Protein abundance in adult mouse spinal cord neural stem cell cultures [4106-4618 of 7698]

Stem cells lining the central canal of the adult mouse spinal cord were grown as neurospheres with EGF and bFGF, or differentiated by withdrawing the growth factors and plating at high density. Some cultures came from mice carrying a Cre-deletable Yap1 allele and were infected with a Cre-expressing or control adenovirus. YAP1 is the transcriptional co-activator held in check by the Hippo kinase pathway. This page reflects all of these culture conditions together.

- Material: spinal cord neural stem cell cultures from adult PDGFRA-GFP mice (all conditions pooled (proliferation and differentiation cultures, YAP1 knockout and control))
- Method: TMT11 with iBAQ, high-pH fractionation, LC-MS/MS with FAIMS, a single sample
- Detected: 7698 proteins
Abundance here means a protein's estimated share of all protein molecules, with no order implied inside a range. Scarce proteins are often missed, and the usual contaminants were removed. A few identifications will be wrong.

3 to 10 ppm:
gene name	description
Aasdhppt	L-aminoadipate-semialdehyde dehydrogenase-phosphopantetheinyl transferase
Abcc4	ATP-binding cassette sub-family C member 4
Abcg2	Broad substrate specificity ATP-binding cassette transporter ABCG2
Abhd14a	Protein ABHD14A
Abhd14b	Putative protein-lysine deacylase ABHD14B
Abitram	Protein Abitram
Abr	Active breakpoint cluster region-related protein
Acox3	Peroxisomal acyl-coenzyme A oxidase 3
Acsl1	Long-chain-fatty-acid--CoA ligase 1
Acsl6	Long-chain-fatty-acid--CoA ligase 6
Ada	Adenosine deaminase
Adam12	Disintegrin and metalloproteinase domain-containing protein 12
Adat1	tRNA-specific adenosine deaminase 1
Ag2	Uncharacterized protein C11orf96 homolog
Ahnak	AHNAK nucleoprotein
Akap8l	A-kinase anchor protein 8-like
Akt1s1	Proline-rich AKT1 substrate 1
Alg5	Dolichyl-phosphate beta-glucosyltransferase
Alg8	Dolichyl pyrophosphate Glc1Man9GlcNAc2 alpha-1,3-glucosyltransferase
Ank3	Ankyrin-3
Ankrd46	Ankyrin repeat domain-containing protein 46
Anln	Anillin
Anxa4	Annexin A4
Apaf1	Apoptotic protease-activating factor 1
Arhgap17	Rho GTPase-activating protein 17
Arhgap5	Rho GTPase-activating protein 5
Arid1a	AT-rich interactive domain-containing protein 1A
Arl6ip4	ADP-ribosylation factor-like protein 6-interacting protein 4
Armh3	Armadillo-like helical domain-containing protein 3
Asb3	Ankyrin repeat and SOCS box protein 3
Ass1	Argininosuccinate synthase
Atp6v0a2	V-type proton ATPase 116 kDa subunit a 2
Atpaf2	ATP synthase mitochondrial F1 complex assembly factor 2
Avl9	Late secretory pathway protein AVL9 homolog
B4gat1	Beta-1,4-glucuronyltransferase 1
Bcl2l1	Bcl-2-like protein 1
Becn1	Beclin-1
Bex2	Protein BEX2
Bloc1s2	Biogenesis of lysosome-related organelles complex 1 subunit 2
Bloc1s4	Biogenesis of lysosome-related organelles complex 1 subunit 4
Bmp1	Bone morphogenetic protein 1
Bpgm	Bisphosphoglycerate mutase
Brd8	Bromodomain-containing protein 8
Ca8	Carbonic anhydrase-related protein
Cab39l	Calcium-binding protein 39-like
Cadm2	Cell adhesion molecule 2
Calb2	Calretinin
Calcrl	Calcitonin gene-related peptide type 1 receptor
Camk2g	Calcium/calmodulin-dependent protein kinase type II subunit gamma
Camsap2	Calmodulin-regulated spectrin-associated protein 2
Cars2	Probable cysteine--tRNA ligase, mitochondrial
Cast	Calpastatin
Cbx8	Chromobox protein homolog 8
Ccdc28b	Coiled-coil domain-containing protein 28B
Ccdc43	Coiled-coil domain-containing protein 43
Ccna2	Cyclin-A2
Ccnl2	Cyclin-L2
Ccnyl1	Cyclin-Y-like protein 1
Cdc42bpb	Serine/threonine-protein kinase MRCK beta
Cdc42ep4	Cdc42 effector protein 4
Cdc45	Cell division control protein 45 homolog
Cdk6	Cyclin-dependent kinase 6
Cdk7	Cyclin-dependent kinase 7
Cep41	Centrosomal protein of 41 kDa
Chaf1b	Chromatin assembly factor 1 subunit B
Chn2	Beta-chimaerin
Ciao1	Probable cytosolic iron-sulfur protein assembly protein CIAO1
Ciao2b	Cytosolic iron-sulfur assembly component 2B
Ckap2	Cytoskeleton-associated protein 2
Clasrp	CLK4-associating serine/arginine rich protein
Clcn3	H(+)/Cl(-) exchange transporter 3
Cln5	Bis(monoacylglycero)phosphate synthase CLN5
Clp1	Polyribonucleotide 5'-hydroxyl-kinase Clp1
Cmip	C-Maf-inducing protein
Cmtm4	CKLF-like MARVEL transmembrane domain-containing protein 4
Cnnm3	Metal transporter CNNM3
Cntn1	Contactin-1
Cog1	Conserved oligomeric Golgi complex subunit 1
Cog3	Conserved oligomeric Golgi complex subunit 3
Cog4	Conserved oligomeric Golgi complex subunit 4
Cog7	Conserved oligomeric Golgi complex subunit 7
Col1a1	Collagen alpha-1(I) chain
Coq3	Ubiquinone biosynthesis O-methyltransferase, mitochondrial
Coq6	Ubiquinone biosynthesis monooxygenase COQ6, mitochondrial
Coq8b	Atypical kinase COQ8B, mitochondrial
Cox17	Cytochrome c oxidase copper chaperone
Cox6a1	Cytochrome c oxidase subunit 6A1, mitochondrial
Cpne8	Copine-8
Cpt1c	Palmitoyl thioesterase CPT1C
Csrp2	Cysteine and glycine-rich protein 2
Ctc1	CST complex subunit CTC1
Cuedc2	CUE domain-containing protein 2
Cxcr4	C-X-C chemokine receptor type 4
Dcx	Neuronal migration protein doublecortin
Desi2	Deubiquitinase DESI2
Dhx37	DEAH (Asp-Glu-Ala-His) box polypeptide 37
Dlgap4	Disks large-associated protein 4
Dlgap5	Disks large-associated protein 5
Dmap1	DNA methyltransferase 1-associated protein 1
Dnajb5	DnaJ homolog subfamily B member 5
Dnajc16	DnaJ homolog subfamily C member 16
Dnajc17	DnaJ homolog subfamily C member 17
Dpp9	Dipeptidyl peptidase 9
Dsn1	Kinetochore-associated protein DSN1 homolog
Dvl3	Segment polarity protein dishevelled homolog DVL-3
Dync2li1	Cytoplasmic dynein 2 light intermediate chain 1
E2f5	Transcription factor E2F5
Ears2	Nondiscriminating glutamyl-tRNA synthetase EARS2, mitochondrial
Ebf3/Ebf2	Transcription factor COE3
Ece1	Endothelin-converting enzyme 1
Ednrb	Endothelin receptor type B
Eeig2	EEIG family member 2
Eif1ad	Probable RNA-binding protein EIF1AD
Eif4a2	Eukaryotic initiation factor 4A-II
Elf2	ETS-related transcription factor Elf-2
Entpd1	Ectonucleoside triphosphate diphosphohydrolase 1
Entpd2	Ectonucleoside triphosphate diphosphohydrolase 2
Epm2aip1	EPM2A-interacting protein 1
Eps8	Epidermal growth factor receptor kinase substrate 8
Ercc1	DNA excision repair protein ERCC-1
Esrra	Steroid hormone receptor ERR1
Exd2	Exonuclease 3'-5' domain-containing protein 2
Exoc1	Exocyst complex component 1
Exosc2	Exosome complex component RRP4
Fam234a	Protein FAM234A
Fam32a	Protein FAM32A
Fbln2	Fibulin-2
Fbxo28	F-box only protein 28
Fkbp15	FK506-binding protein 15
Fnbp4	Formin-binding protein 4
FPPCON_ENSBTAP00000031360	
Fryl	FRY like transcription coactivator
Fxn	Frataxin, mitochondrial
Fxyd6	FXYD domain-containing ion transport regulator 6
Gab1	GRB2-associated-binding protein 1
Galc	Galactocerebrosidase
Galnt4	Polypeptide N-acetylgalactosaminyltransferase 4
Gcc2	GRIP and coiled-coil domain-containing protein 2
Gga3	ADP-ribosylation factor-binding protein GGA3
Ggcx	Vitamin K-dependent gamma-carboxylase
Gins2	DNA replication complex GINS protein PSF2
Gins4	DNA replication complex GINS protein SLD5
Gm14325	Predicted gene 14325
Gnl3l	Guanine nucleotide-binding protein-like 3-like protein
Golga2	Golgin subfamily A member 2
Golm1	Golgi membrane protein 1
Golm2	Protein GOLM2
Gpsm1	G-protein-signaling modulator 1
Gpx1	Glutathione peroxidase 1
Grip1	Glutamate receptor-interacting protein 1
Gripap1	GRIP1-associated protein 1
Grpel2	GrpE protein homolog 2, mitochondrial
Gsk3a	Glycogen synthase kinase-3 alpha
Gspt2	Eukaryotic peptide chain release factor GTP-binding subunit ERF3B
Gstt3	Glutathione S-transferase theta-3
Gtf2h4	General transcription factor IIH subunit 4
Gtf3c5	General transcription factor 3C polypeptide 5
Gtpbp4	GTP-binding protein 4
Gtpbp8	GTP-binding protein 8
Hat1	Histone acetyltransferase type B catalytic subunit
Haus3	HAUS augmin-like complex subunit 3
Hddc2	5'-deoxynucleotidase HDDC2
Herc4	Probable E3 ubiquitin-protein ligase HERC4
Hif1an	Hypoxia-inducible factor 1-alpha inhibitor
Hmg20b	SWI/SNF-related matrix-associated actin-dependent regulator of chromatin subfamily E member 1-related
Hmga2	High mobility group protein HMGI-C
Hmgb3	High mobility group protein B3
Ifrd1	Interferon-related developmental regulator 1
Igf2bp3	Insulin-like growth factor 2 mRNA-binding protein 3
Igsf11	Immunoglobulin superfamily member 11
Ikbkb	Inhibitor of nuclear factor kappa-B kinase subunit beta
Il1rap	Interleukin-1 receptor accessory protein
Imp4	U3 small nucleolar ribonucleoprotein protein IMP4
Impdh1	Inosine-5'-monophosphate dehydrogenase 1
Ing1	Inhibitor of growth protein 1
Inpp5a	Inositol polyphosphate-5-phosphatase A
Ints1	Integrator complex subunit 1
Ints10	Integrator complex subunit 10
Ints11	Integrator complex subunit 11
Ints7	Integrator complex subunit 7
Ipo13	Importin-13
Ipo8	Importin-8
Iqgap3	IQ motif containing GTPase activating protein 3
Iqsec1	IQ motif and SEC7 domain-containing protein 1
Itfg1	T-cell immunomodulatory protein
Itfg2	KICSTOR complex protein ITFG2
Itpr2	Inositol 1,4,5-trisphosphate-gated calcium channel ITPR2
Jtb	Protein JTB
Jun	Transcription factor Jun
Kansl2	KAT8 regulatory NSL complex subunit 2
Katna1	Katanin p60 ATPase-containing subunit A1
Katnal1	Katanin p60 ATPase-containing subunit A-like 1
Kdm3a	Lysine-specific demethylase 3A
Kdm4a	Lysine-specific demethylase 4A
Khdc4	KH homology domain-containing protein 4
Kidins220	Kinase D-interacting substrate of 220 kDa
Kif22	Kinesin-like protein KIF22
Kif3a	Kinesin-like protein KIF3A
Kin	DNA/RNA-binding protein KIN17
Klc4	Kinesin light chain 4
Klhdc2	Kelch domain-containing protein 2
Knop1	Lysine-rich nucleolar protein 1
Kyat1	Kynurenine--oxoglutarate transaminase 1
Lemd2	LEM domain-containing protein 2
Lemd3	Inner nuclear membrane protein Man1
Lhfpl3	LHFPL tetraspan subfamily member 3 protein
Lig3	DNA ligase 3
Limd1	LIM domain-containing protein 1
Llph	Protein LLP homolog
Lrrc49	Leucine-rich repeat-containing protein 49
Lsg1	Large subunit GTPase 1 homolog
Lyn	Tyrosine-protein kinase Lyn
Lyplal1	Lysophospholipase-like protein 1
Mad2l1bp	MAD2L1-binding protein
Mad2l2	Mitotic spindle assembly checkpoint protein MAD2B
Mafg/Mafk	Transcription factor MafG
Maml2	Mastermind like transcriptional coactivator 2
Man2b2	Epididymis-specific alpha-mannosidase
Man2c1	Alpha-mannosidase 2C1
Mapk11	Mitogen-activated protein kinase 11
Mapk12	Mitogen-activated protein kinase 12
Mapk7	Mitogen-activated protein kinase 7
Mbnl1	Muscleblind-like protein 1
Mcam	Cell surface glycoprotein MUC18
Mdn1	Midasin
Mea1	Male-enhanced antigen 1
Meak7	MTOR-associated protein MEAK7
Med11	Mediator of RNA polymerase II transcription subunit 11
Med23	Mediator of RNA polymerase II transcription subunit 23
Med6	Mediator of RNA polymerase II transcription subunit 6
Med9	Mediator of RNA polymerase II transcription subunit 9
Meis1/Meis2	Homeobox protein Meis1
Metap1d	Methionine aminopeptidase 1D, mitochondrial
Mettl15	12S rRNA N(4)-cytidine methyltransferase METTL15
Mettl3	N(6)-adenosine-methyltransferase catalytic subunit METTL3
Mettl6	tRNA N(3)-cytidine methyltransferase METTL6
Mgat2	Alpha-1,6-mannosyl-glycoprotein 2-beta-N-acetylglucosaminyltransferase
Mgll	Monoglyceride lipase
Mia2	Melanoma inhibitory activity protein 2
Micu1	Calcium uptake protein 1, mitochondrial
Mis12	Protein MIS12 homolog
Mlc1	Membrane protein MLC1
Mlh1	DNA mismatch repair protein Mlh1
Mov10	Putative helicase MOV-10
Mrpl22	Large ribosomal subunit protein uL22m
Mrpl27	Large ribosomal subunit protein bL27m
Mrpl32	Large ribosomal subunit protein bL32m
Mrps18a	Large ribosomal subunit protein mL66
Mrtfb	Myocardin-related transcription factor B
Msrb3	Methionine-R-sulfoxide reductase B3, mitochondrial
Mtif2	Translation initiation factor IF-2, mitochondrial
Mtmr10	Myotubularin-related protein 10
Mtmr6	Phosphatidylinositol-3,5-bisphosphate 3-phosphatase MTMR6
Mtres1	Mitochondrial transcription rescue factor 1
Myl6b	Myosin light chain 6B
Myoc	Myocilin
Nbas	Neuroblastoma amplified sequence
Nbn	Nibrin
Ncbp2as2	Ncbp2 antisense 2 (head to head)
Ndrg1	Protein NDRG1
Ndst1	Bifunctional heparan sulfate N-deacetylase/N-sulfotransferase 1
Ndufv3	NADH dehydrogenase [ubiquinone] flavoprotein 3, mitochondrial
Nelfb	Negative elongation factor B
Nelfcd	Negative elongation factor D
Nemp1	Nuclear envelope integral membrane protein 1
Nf1	Neurofibromin
Nfkb1	Nuclear factor NF-kappa-B p105 subunit
Nlgn2	Neuroligin-2
Nol7	U3 small nucleolar RNA-associated protein NOL7
Nop53	Ribosome biogenesis protein NOP53
Nop9	Nucleolar protein 9
Nopchap1	NOP protein chaperone 1
Nr3c1	Glucocorticoid receptor
Nrp1	Neuropilin-1
Nt5dc3	5'-nucleotidase domain-containing protein 3
Ntn3	Netrin-3
Nub1	NEDD8 ultimate buster 1
Numb	Protein numb homolog
Nup42	Nucleoporin NUP42
Nusap1	Nucleolar and spindle-associated protein 1
Nxt1	NTF2-related export protein 1
Odr4	Protein odr-4 homolog
Orc2	Origin recognition complex subunit 2
Ormdl3	ORM1-like protein 3
Os9	Protein OS-9
Osbpl2	Oxysterol-binding protein-related protein 2
Osbpl6	Oxysterol-binding protein-related protein 6
Palmd	Palmdelphin
Pals1	Protein PALS1
Paox	Peroxisomal N(1)-acetyl-spermine/spermidine oxidase
Patl1	Protein PAT1 homolog 1
Pawr	PRKC apoptosis WT1 regulator protein
Pax6	Paired box protein Pax-6
Pbx1	Pre-B-cell leukemia transcription factor 1
Pcdh10	Protocadherin 10
Pde2a	cGMP-dependent 3',5'-cyclic phosphodiesterase
Pdpk1	3-phosphoinositide-dependent protein kinase 1
Pdzd8	PDZ domain-containing protein 8
Peg12	FRAT3
Pex7	Peroxisomal targeting signal 2 receptor
Phaf1	Phagosome assembly factor 1
Phf2	Lysine-specific demethylase PHF2
Phlda1	Pleckstrin homology-like domain family A member 1
Pik3r4	Phosphoinositide 3-kinase regulatory subunit 4
Pip5k1a	Phosphatidylinositol 4-phosphate 5-kinase type-1 alpha
Pkn2	Serine/threonine-protein kinase N2
Plod2	Procollagen-lysine,2-oxoglutarate 5-dioxygenase 2
Pmf1	Polyamine-modulated factor 1
Pmm1	Phosphomannomutase 1
Podxl2	Podocalyxin-like protein 2
Pogz	Pogo transposable element with ZNF domain
Pold2	DNA polymerase delta subunit 2
Polr1d	DNA-directed RNA polymerases I and III subunit RPAC2
Polr3f	DNA-directed RNA polymerase III subunit RPC6
Ppfia1	Ppfia1 protein
Ppfia4	Liprin-alpha 4
Ppil2	RING-type E3 ubiquitin-protein ligase PPIL2
Ppm1e	Protein phosphatase 1E
Ppp2r2d	Serine/threonine-protein phosphatase 2A 55 kDa regulatory subunit B delta isoform
Ppp2r3a	3222402P14Rik protein
Ppp2r5e	Serine/threonine-protein phosphatase 2A 56 kDa regulatory subunit epsilon isoform
Preb	Guanine nucleotide-exchange factor SEC12
Prkag2	5'-AMP-activated protein kinase subunit gamma-2
Prrc2a	Protein PRRC2A
Ptbp3	Polypyrimidine tract-binding protein 3
Pter	N-acetyltaurine hydrolase
Ptov1	Prostate tumor-overexpressed gene 1 protein homolog
Ptpn12	Tyrosine-protein phosphatase non-receptor type 12
Ptpro	Receptor-type tyrosine-protein phosphatase O
Ptrhd1	Putative peptidyl-tRNA hydrolase PTRHD1
Q3UE31	Uncharacterized protein KIAA0930 homolog
Q8BGC1	UPF0489 protein C5orf22 homolog
Q9CYI0	Protein Njmu-R1
Q9CYS6	Uncharacterized protein C2orf72 homolog
Qtrt1	Queuine tRNA-ribosyltransferase catalytic subunit 1
Rab4a	Ras-related protein Rab-4A
Rabgef1	Rab5 GDP/GTP exchange factor
Rad1	Cell cycle checkpoint protein RAD1
Rad51b	DNA repair protein RAD51 homolog 2
Ralbp1	RalA-binding protein 1
Rapgef2	Rap guanine nucleotide exchange factor 2
Rasa1	Ras GTPase-activating protein 1
Rassf2	Ras association domain-containing protein 2
Rbfa	Putative ribosome-binding factor A, mitochondrial
Rbm15b	Putative RNA-binding protein 15B
Rbm18	Probable RNA-binding protein 18
Rbm38	RNA-binding protein 38
Rbm4	RNA-binding protein 4
Rbm6	RNA binding motif protein 6
Rbpms	RNA-binding protein with multiple splicing
Rbsn	Rabenosyn-5
Rce1	CAAX prenyl protease 2
Rcor2	REST corepressor 2
Rer1	Protein RER1
Rfx3	Transcription factor RFX3
Rmdn3	Regulator of microtubule dynamics protein 3
Rnaset2b/Rnaset2a	Ribonuclease T2-B
Rnf121	E3 ubiquitin ligase Rnf121
Rnf13	E3 ubiquitin-protein ligase RNF13
Rnf14	E3 ubiquitin-protein ligase RNF14
Rnf40	E3 ubiquitin-protein ligase BRE1B
Rngtt	mRNA-capping enzyme
Rpap1	RNA polymerase II-associated protein 1
Rpp14	Ribonuclease P protein subunit p14
Rpusd3	Mitochondrial mRNA pseudouridine synthase Rpusd3
Rtkn	Rhotekin
S100a16	Protein S100-A16
Safb2	Scaffold attachment factor B2
Samtor	S-adenosylmethionine sensor upstream of mTORC1
Sbf1	Myotubularin-related protein 5
Sbf2	Myotubularin-related protein 13
Scnm1	Sodium channel modifier 1
Sdad1	Protein SDA1 homolog
Sdf2l1	Stromal cell-derived factor 2-like protein 1
Sdhaf2	Succinate dehydrogenase assembly factor 2, mitochondrial
Sdhaf4	Succinate dehydrogenase assembly factor 4, mitochondrial
Sec14l1	SEC14-like protein 1
Sec16a	Protein transport protein Sec16A
Sec22a	Vesicle-trafficking protein SEC22a
Sec24a	Protein transport protein Sec24A
Sec63	Translocation protein SEC63 homolog
Sel1l	Protein sel-1 homolog 1
Sephs2	Selenide, water dikinase 2
Serpina3n	Serine protease inhibitor A3N
Sft2d3	Vesicle transport protein SFT2C
Sh3bgrl2	SH3 domain-binding glutamic acid-rich-like protein 2
Skic2	Superkiller complex protein 2
Slc25a14	Brain mitochondrial carrier protein 1
Slc25a36	Solute carrier family 25 member 36
Slc25a40	Mitochondrial glutathione transporter SLC25A40
Slc35a2	UDP-galactose translocator
Slc35d1	Nucleotide sugar transporter SLC35D1
Slc35e1	Solute carrier family 35 member E1
Smarcal1	SWI/SNF-related matrix-associated actin-dependent regulator of chromatin subfamily A-like protein 1
Smc1b	Structural maintenance of chromosomes protein 1B
Smug1	Single-strand selective monofunctional uracil DNA glycosylase
Snap47	Synaptosomal-associated protein 47
Snip1	Smad nuclear-interacting protein 1
Snta1	Alpha-1-syntrophin
Snx11	Sorting nexin-11
Snx16	Sorting nexin-16
Sorbs2	Sorbin and SH3 domain-containing protein 2
Spc24	Kinetochore protein Spc24
Spc25	Kinetochore protein Spc25
Spg7	Mitochondrial inner membrane m-AAA protease component paraplegin
Spry1	Protein sprouty homolog 1
Srebf2	Sterol regulatory element-binding protein 2
Stard4	StAR-related lipid transfer protein 4
Stard7	StAR-related lipid transfer protein 7, mitochondrial
Stk38	Serine/threonine-protein kinase 38
Strn3	Striatin-3
Supt4h1b/Supt4h1a	Transcription elongation factor SPT4-B
Supt6h	Transcription elongation factor SPT6
Syn2	Synapsin-2
Taf12	Transcription initiation factor TFIID subunit 12
Taf15	TAF15 RNA polymerase II, TATA box binding protein (TBP)-associated factor
Taf9	Transcription initiation factor TFIID subunit 9
Tanc1	Protein TANC1
Tars3	Threonine--tRNA ligase 2, cytoplasmic
Tbc1d10a	TBC1 domain family member 10A
Tbc1d10b	TBC1 domain family member 10B
Tceal8	Transcription elongation factor A protein-like 8
Tdg	G/T mismatch-specific thymine DNA glycosylase
Terf2	Telomeric repeat-binding factor 2
Tex264	Testis-expressed protein 264 homolog
Tgoln1/Tgoln2	Trans-Golgi network integral membrane protein 1
Tgs1	Trimethylguanosine synthase
Thnsl2	Threonine synthase-like 2
Timmdc1	Complex I assembly factor TIMMDC1, mitochondrial
Tipin	TIMELESS-interacting protein
Tm9sf1	Transmembrane 9 superfamily member 1
Tmem126b	Complex I assembly factor TMEM126B, mitochondrial
Tmem245	Transmembrane protein 245
Tmem68	DGAT1/2-independent enzyme synthesizing storage lipids
Tmsb10	Thymosin beta-10
Tom1l1	TOM1-like protein 1
Topbp1	DNA topoisomerase 2-binding protein 1
Tpx2	Targeting protein for Xklp2
Trabd	TraB domain-containing protein
Trak1	Trafficking kinesin-binding protein 1
Triap1	TP53-regulated inhibitor of apoptosis 1
Trim31	E3 ubiquitin-protein ligase TRIM31
Trip4	Activating signal cointegrator 1
Trrap	Transformation/transcription domain-associated protein
Trub1	Pseudouridylate synthase TRUB1
Tspan13	Tetraspanin-13
Tspan15	Tetraspanin-15
Ttc33	Tetratricopeptide repeat protein 33
Ttc39b	Tetratricopeptide repeat protein 39B
Tuba4a	Tubulin alpha-4A chain
Tubgcp3	Gamma-tubulin complex component 3
Tut7	Terminal uridylyltransferase 7
Txnrd2	Thioredoxin reductase 2, mitochondrial
Tyw1	S-adenosyl-L-methionine-dependent tRNA 4-demethylwyosine synthase TYW1
Tyw3	tRNA wybutosine-synthesizing protein 3 homolog
Ube2c	Ubiquitin-conjugating enzyme E2 C
Ube2h	Ubiquitin-conjugating enzyme E2 H
Ubr1	E3 ubiquitin-protein ligase UBR1
Ubtd1	Ubiquitin domain-containing protein 1
Uck1	Uridine-cytidine kinase 1
Uckl1	Uridine-cytidine kinase-like 1
Ufsp2	Ufm1-specific protease 2
Ugdh	UDP-glucose 6-dehydrogenase
Uhrf2	E3 ubiquitin-protein ligase UHRF2
Unc45a	Protein unc-45 homolog A
Ung	Uracil-DNA glycosylase
Uqcc4	Ubiquinol-cytochrome c reductase complex assembly factor 4
Uri1	Unconventional prefoldin RPB5 interactor
Usp3	Ubiquitin carboxyl-terminal hydrolase 3
Usp40	Ubiquitin carboxyl-terminal hydrolase 40
Usp46	Ubiquitin carboxyl-terminal hydrolase 46
Utp18	U3 small nucleolar RNA-associated protein 18 homolog
Utp20	Small subunit processome component 20 homolog
Vcan	Versican core protein
Vcpkmt	Protein N-lysine methyltransferase METTL21D
Vezf1	Vascular endothelial zinc finger 1
Vps16	Vacuolar protein sorting-associated protein 16 homolog
Vps33b	Vacuolar protein sorting-associated protein 33B
Vps37c	Vacuolar protein sorting-associated protein 37C
Vps8	Vacuolar protein sorting-associated protein 8 homolog
Wac	WW domain-containing adapter protein with coiled-coil
Wdr11	WD repeat-containing protein 11
Wdr13	WD repeat-containing protein 13
Wdr33	pre-mRNA 3' end processing protein WDR33
Wdr36	WD repeat domain 36
Wdr44	WD repeat-containing protein 44
Wdr46	WD repeat-containing protein 46
Whr1	Winged helix repair factor 1
Wiz	Protein Wiz
Wrnip1	ATPase WRNIP1
Xab2	Pre-mRNA-splicing factor SYF1
Xylb	Xylulose kinase
Xylt2	Xylosyltransferase 2
Yipf3	Protein YIPF3
Ythdc2	3'-5' RNA helicase YTHDC2
Zbtb8os	Protein archease
Zc3hav1	Zinc finger CCCH-type antiviral protein 1
Zcchc24	Zinc finger CCHC domain-containing protein 24
Zfp36l1	mRNA decay activator protein ZFP36L1
Zfp41	Zinc finger protein 41
Zftraf1	Zinc finger TRAF-type-containing protein 1
Zfyve1	Zinc finger FYVE domain-containing protein 1
Zfyve19	Abscission/NoCut checkpoint regulator
Zmynd8	Zinc finger, MYND-type containing 8
Znf146	Zinc finger protein OZF
Znf207	BUB3-interacting and GLEBS motif-containing protein ZNF207
Znf219	Zinc finger protein 219
Znf622	Cytoplasmic 60S subunit biogenesis factor ZNF622
Znf629	Zinc finger protein 629
Znf771	Zinc finger protein 771
Znhit3	Zinc finger HIT domain-containing protein 3
Znhit6	Box C/D snoRNA protein 1
Zyg11b	Protein zyg-11 homolog B